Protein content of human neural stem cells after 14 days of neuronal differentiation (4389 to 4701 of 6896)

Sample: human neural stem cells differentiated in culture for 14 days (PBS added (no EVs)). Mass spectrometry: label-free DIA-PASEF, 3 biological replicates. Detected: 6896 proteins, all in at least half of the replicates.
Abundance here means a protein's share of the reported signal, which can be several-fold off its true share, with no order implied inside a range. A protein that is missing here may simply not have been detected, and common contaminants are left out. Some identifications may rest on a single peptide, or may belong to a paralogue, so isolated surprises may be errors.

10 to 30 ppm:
• ABCF3
• ACBD7
• ACTR6
• ADCYAP1R1
• AGFG1
• AIF1L
• AKAP13
• ALS2
• ANKEF1
• ANKLE2
• ANKRD50
• AP3M2
• APBA1
• APBA2
• APOOL
• ARHGEF40
• ARIH2
• AS3MT
• ASF1A
• ASL
• ASMTL
• ATL2
• ATP11C
• ATP6V0A2
• ATP6V0C
• BCAM
• BET1L
• BICD2
• BRD7
• BUD23
• C19orf12
• CBLB
• CCDC97
• CCN2
• CCND1
• CCNYL1
• CD320
• CDC23
• CDC40
• CDK13
• CDK19
• CHEK2
• CHGA
• CHML
• CHST14
• CHUK
• CIP2A
• CIZ1
• CLDND1
• CNOT8
• COG8
• COL4A1
• COMMD5
• COPS7A
• COQ5
• COX6C
• CPT1C
• CTDNEP1
• DCAF13
• DCBLD2
• DCHS1
• DCUN1D3
• DDHD2
• DDX49
• DECR2
• DERPC
• DGCR8
• DHX8
• DIMT1
• DIRAS2
• DNAJB12
• DNAJC2
• DPP10
• DUS3L
• DVL3
• ECE1
• EIF2AK3
• EIF4EBP1
• EPB41L5
• EPHA2
• EPS15
• ERI1
• EXOC6
• F2R
• FAH
• FAM107B
• FAM120A
• FAM131B
• FARS2
• FBXL12
• FBXW9
• FITM2
• FIZ1
• FKBP15
• FLYWCH2
• FNBP4
• FTL
• FTSJ3
• GABBR1
• GALM
• GATC
• GFRA2
• GINS4
• GNA12
• GNG7
• GPCPD1
• GPRC5B
• GUCY1B1
• GUF1
• HERC1
• HEXIM1
• HID1
• HLA-C
• HMGCL
• HTRA1
• IFT122
• IFT25
• ING3
• INPPL1
• INTS7
• IPO11
• IPO8
• ITGB5
• ITM2C
• KAZN
• KCNMA1
• KDM4B
• KDM5A
• KIAA0930
• KIF20B
• KNOP1
• KNTC1
• L3MBTL3
• LACTB
• LACTB2
• LHX5
• LIFR
• LMBRD1
• LMCD1
• LRCH3
• LRP8
• LRRTM2
• LYPLAL1
• LYRM4
• MAGI2
• MALT1
• MAPK9
• MAU2
• MCM3AP
• MED4
• MEMO1
• MEPCE
• METTL13
• MFF
• MLLT3
• MMADHC
• MOB3A
• MORF4L2
• MRGBP
• MRM3
• MT-ND2
• MTCL1
• MUC19
• MYCBP2
• MYO1E
• NABP1/NABP2
• NADSYN1
• NDE1
• NDN
• NFATC2IP
• NHSL1
• NKAIN1
• NOB1
• NOL6
• NOP10
• NRXN2
• NSA2
• NSUN4
• NUDT1
• NUDT12
• ORC2
• OSBPL1A
• OSBPL6
• OTP
• OTUD4
• PAG1
• PANK2
• PARD3
• PAX6
• PBX2
• PCGF3
• PDK2
• PDK3
• PDPK1
• PHF10
• PIK3C2A
• PIP5K1A
• PITPNM1
• PJA2
• PKN1
• PLCB1
• PLCL2
• PLK1
• PNMA2
• POGLUT3
• POLR1G
• POLR3C
• POM121C
• POMGNT2
• POMK
• PPIL2
• PPP3CC
• PRDM2
• PRDM8
• PRMT2
• PSMD5
• PSRC1
• PTGES2
• PTPN2
• PWWP3A
• QPCTL
• R3HCC1
• RAB12
• RALGAPA1
• RASAL2
• RBBP6
• RFX1
• RHOG
• RMC1
• RNF13
• ROGDI
• RSBN1
• RXRB
• SCAI
• SCPEP1
• SERPINI1
• SGIP1
• SHD
• SINHCAF
• SIRT3
• SIRT5
• SLC22A17
• SLC2A3
• SLC6A9
• SLMAP
• SMG1
• SMG6
• SNAP23
• SNX15
• SP3
• STIM2
• STK25
• STX1A
• SYF2
• SYT4
• TAF2
• TAF9B
• TAOK2
• TBC1D23
• TBP
• TCF25
• TDG
• TGFB2
• THUMPD3
• TIMMDC1
• TMEM214
• TMEM245
• TMEM87A
• TMPPE
• TPMT
• TRABD
• TRAF3
• TRAPPC8
• TRAPPC9
• TRIAP1
• TRIM27
• TSEN34
• TSEN54
• TTC21B
• TTC33
• TUB
• TUBGCP6
• UBR5
• UCK2
• UHRF1
• ULBP3
• UNC13B
• UNK
• UQCC2
• USP46
• UTP20
• VAMP7
• VPS13C
• VPS37A
• VPS41
• VPS4B
• WASF2
• WASH6P
• WDR41
• WDR83
• WNK3
• XPNPEP3
• YTHDC2
• ZC4H2
• ZFAND6
• ZFYVE1
• ZFYVE19
• ZNF195
• ZNF48
• ZNF536
• ZNF598
• ZNF629
• ZNF668